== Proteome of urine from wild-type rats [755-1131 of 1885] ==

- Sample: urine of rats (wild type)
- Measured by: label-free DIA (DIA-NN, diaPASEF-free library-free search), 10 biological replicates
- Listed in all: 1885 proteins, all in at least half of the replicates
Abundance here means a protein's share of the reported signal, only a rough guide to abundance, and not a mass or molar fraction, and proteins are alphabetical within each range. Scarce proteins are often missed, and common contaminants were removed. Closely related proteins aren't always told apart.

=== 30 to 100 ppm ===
A0A0G2K5X3; Adh1; Adi1; Afmid; Ap2s1; App; Arpc1b; Arsa; Atp1b1; Atp6v1c1; Ceacam1; Cfhr1; Chmp4b; Galk2; Gpc3; Hpd; Hsph1; Ifnar2; M0R838; Mcam; Muc5b; Psat1; Ptpa; Ror2; Sema4b; Sirpa; Slc19a3; Svs1; Ugdh.
Vamp8.

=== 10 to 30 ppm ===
A0A0G2JXB7; A0A0G2JY98; A0A0G2K4W9; A0A0G2K7S9; AABR07034729.1; Acly; Acp1; Actr2; Actr3; Adh5; Adss.
Agxt2; Ak1; Ak2; Akr1b1; Akr1c3l1; Aldh16a1; Amn; Amy2; Angptl2; Angptl7; Ap1m1.
Ap2a2; Ap2b1; Ap2m1; Aqp2; Arhgap18; Arl3; Arpc1a; Arpc2; Asah2; Atp5f1b; Atp6v1g1.
B3gnt2; B4galt1; B4gat1; Bptf; Bsg; C7; Ca14; Ca4; Cadm1; Calb1; Calr.
Cand1; Cap1; Capn2; Capza2; Capzb; Carhsp1; Cat; Cbr1; Ccl2; Cct2; Cct3.
Cct5; Cct7; Cd209f; Cdh15; Cdh3; Ceacam19; Chmp3; Clcn5; Cltc; Col15a1; Col4a2.
Cox5a; Cpne3; Cst6; Cthrc1; Ctrl; Cxadr; Cyp4a2; Czib; D4ADL1; Ddah2; Ddc.
Ddi2; Ddr1; Dhfr; Dnah8; Dnajc5; Dnpep; Dpep1; Dpp3; Dpt; Dync1h1; Edc4.
Eef1g; Eif4a1; Eif4h; Eif6; Elob; Eml2; Eno3; ENSRNOG00000065283; Ephb2; Eps8; Eps8l2.
F1LU03; F1LYF1; Fabp3; Fam20c; Fam3b; Fasn; Fdps; Fggy; Fgl2; Fh; Fkbp1a.
Fkbp4; Fstl1; Furin; Fut4; Fzd4; Galk1; Gars1; Gba3; Ginm1; Gipc1; Glod4.
Glod5; Glud1; Gmfb; Gna11; Gna13; Gnai1; Gnai2; Gnaq; Gnb1; Gnpda1; Gspt1.
Gsr; Gstm1; Gstm2; Gstt1; Gusb; H2aj/H2ac18/H2ac25; Hao2; Hck; Hgfac; Hgs; Hint3.
Hprt1; Hras; Hspa4; Htra1; Hyou1; Idh2; Idi1; Ifi30; Ifngr1; Igdcc4; Igfals.
Igfbp1; Ighm; Ighv3-72l1; Igkvl11; Igkvl6; Inmt; Isoc1; Itfg1; Itih3; Itpa; Kif12.
Kif23; Kif3b; Kl; Klk10; Klk13; Klkb1; L1cam; L3hypdh; Lactb2; Lalba; Lamp1.
Lcn2; Lcn5; Ldhc; Lifr; LOC103690070; LOC134481084; LOC361914; Lpl; Lrpap1; Lrrc19; Lta4h.
Ly6h; Ly86; M0R8Q4; Man2a1; Man2b1; Mapk1; Me1; Mertk; Mpst; Mvb12a; Mylk.
Myo5a; Nans; Napa; Napg; Naprt; Neo1; Neu1; Ngp; Niban2; Npepps; Nphs1.
Nphs2; Nqo2; Nrp1; Nt5e; Nucb2; Obp1f; Odf2; Ola1; P11517 (Hemoglobin subunit beta-2); Paep; Pafah1b1.
Pals1; Pappa2; Pard6b; Patj; Pcbp3; Pcdh1; Pcdh12; Pcdhgc3; Pcyox1; Pdcd6; Pdia4.
Pdia6; Pef1; Pgk2; Pgp; Phyhd1; Pi16; Pitpna; Plpbp; Pnp; Pnpo; Ppa1.
Ppic; Ppp2r1a; Prnp; Prom2; Pros1; Psmb7; Psme1; Ptges3; Ptgr2; Ptk7; Ptprf.
Ptprg; Ptprk; Pygb; Qng1; Qprt; Rab2a; Rab3a; Rab5a; Rad23b; Rala; Rap1b.
Rap2c; Rbbp9; Rbp1; Rbp4; rCG_21066; Rfk; Rhog; Rnh1; Rnpep; Rock2; Rps6ka3.
Rras2; RT1-CE4; Rtcb; S100a9; Sars1; Scgb1a1; Scrn2; Sdc4; Sdcbp; Sema4a; Sepsecs.
Serpina3m; Serpina4; Serpina5; Serpinf2; Sfrp4; Sh3bgrl; Slc17a1; Slc17a3; Slc22a13; Slc25a3; Slc25a5.
Slc44a4; Slpi; Smpdl3b; Sned1; Spink1l; Spint1; Sptbn1; Sri; St13; Stc1; Stip1.
Stk24; Stk25; Stx7; Sult1a1; Svip; Svs6; Tfrc; Thbs1; Timp1; Tln1; Tmem132a.
Tmem9b; Tom1; Tom1l2; Tpm3; Trem1; Tsg101; Ttn; Tubb2a; Txnl1; Txnrd1; Ube2m.
Ubl3; Uchl3; Ugp2; Upb1; Usp14; Vdac2; Vnn1; Vnn3; Vps29; Vps35; Vps4b.
Vta1; Wars1; Wwp1; Xylb; Ywhaq; Zbtb8os.